RLBP1 Retinaldehyde-binding protein 1 in Homo sapiens

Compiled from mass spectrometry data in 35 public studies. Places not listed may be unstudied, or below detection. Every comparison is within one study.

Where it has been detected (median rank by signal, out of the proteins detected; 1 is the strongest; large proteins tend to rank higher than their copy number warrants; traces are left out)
* retina: no. 25 of 4100 (2 studies, 24 to 26)
* neural retina: no. 22 of 810 (1 study)
* epiretinal membrane: no. 53 of 1200 (1 study)
* inner limiting membrane: no. 43 of 670 (1 study)
* retinal pigment epithelium: no. 240 of 7100 (1 study)
* iPSC-derived retinal pigment epithelium: no. 940 of 7600 (1 study)
* SK-MEL-2 cells: no. 1300 of 6600 (1 study)
* diffuse intrinsic pontine glioma cells: no. 1600 of 3800 (1 study)
* SK-MEL-28 cells: no. 2700 of 11000 (1 study)
* entorhinal cortex: no. 1900 of 4800 (1 study)
* K029A cells: no. 2800 of 6600 (1 study)
* prefrontal cortex: no. 3400 of 8500 (1 study)
* perirhinal cortex: no. 2600 of 4900 (1 study)
* CA1 region of hippocampus: no. 2800 of 5300 (1 study)
* temporal cortex: no. 2700 of 4800 (2 studies, 2600 to 2800)
* melanoma: no. 3300 of 7400 (2 studies, 2400 to 4200)
* white matter: no. 3200 of 6900 (1 study)
* ARPE-19 cells: no. 3800 of 8300 (1 study)
* 451Lu cells: no. 2700 of 4000 (1 study)
* glioblastoma cells: no. 3500 of 6400 (3 studies, 480 to 3600)
* differentiated neural progenitor cells: no. 3400 of 5900 (1 study)
* hippocampus: no. 3300 of 4800 (1 study)
* SW480 cells: no. 4700 of 8500 (3 studies, 1300 to 5400)
* WM239A cells: no. 4600 of 7100 (1 study)
* LS1034 cells: no. 5000 of 7900 (1 study)

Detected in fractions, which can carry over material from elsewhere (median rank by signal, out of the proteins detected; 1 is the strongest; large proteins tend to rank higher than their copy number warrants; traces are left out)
* retina, RIPA buffer extract: no. 28 of 4600 (1 study)
* retinal pigment epithelium, mitochondria-enriched fraction: no. 53 of 4100 (1 study)
* retina, lysis buffer extract: no. 84 of 4400 (1 study)
* retina, extracellular vesicles: no. 82 of 1300 (1 study)
* hippocampus, lysis buffer extract: no. 430 of 4300 (1 study)
* hippocampus, RIPA buffer extract: no. 550 of 4200 (1 study)

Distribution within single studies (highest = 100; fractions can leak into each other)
* skin cancer cell lines 100, bone cancer cell lines 30, autonomic ganglia cancer cell lines 27, kidney cancer cell lines 25, down to soft tissue cancer cell lines 22
* SH-4 cells 100, SK-MEL-1 cells 78, A375 cells 24, G-361 cells 17, down to SK-MEL-3 cells 6
* SK-MEL-2 cells 100, SK-MEL-147 cells 5

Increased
* human ReNcell neural stem cells differentiated into neurons | day 3 vs day 0 of neuronal induction, 2D culture | 1.6x (n=2)
* human ReNcell neural stem cells differentiated into neurons | day 18 vs day 0 of neuronal induction, 2D culture | 1.5x (n=2)

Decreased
* BRAF-inhibitor-resistant human A375R melanoma cells selected with PLX4032 vs human A375 melanoma cells | BRAF-inhibitor-resistant A375R vs parental A375, both DMSO-treated | quantified only in A375 DMSO (n=4)
* human K029A melanoma cells | chronic BRAF-inhibitor resistant vs parental, both DMSO-treated | 6x (n=3)
* human OMM2.5 uveal melanoma cells expressing Cas9 with a doxycycline-inducible CDS2 sgRNA | doxycycline-induced CDS2 knockout vs DMSO vehicle | 1.5x (n=3)
* human induced pluripotent stem cell-derived retinal pigment epithelium monolayers | 48 h after enzymatic dissociation vs undissociated monolayer | 1.8x (n=3)